YWHAB, Tyrosine 3-monooxygenase/tryptophan 5-monooxygenase activation protein beta in Oryctolagus cuniculus [A0A5F9CN85]

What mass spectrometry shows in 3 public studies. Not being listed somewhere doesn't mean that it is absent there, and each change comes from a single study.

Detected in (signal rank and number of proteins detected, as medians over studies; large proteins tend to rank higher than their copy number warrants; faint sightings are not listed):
  seminal plasma; no. 210 of 460 (1 study)
  heart left ventricle; no. 670 of 4300 (1 study)

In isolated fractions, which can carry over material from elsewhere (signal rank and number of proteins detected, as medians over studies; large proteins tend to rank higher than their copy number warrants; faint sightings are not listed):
  brain, extracellular vesicles; no. 140 of 1600 (1 study)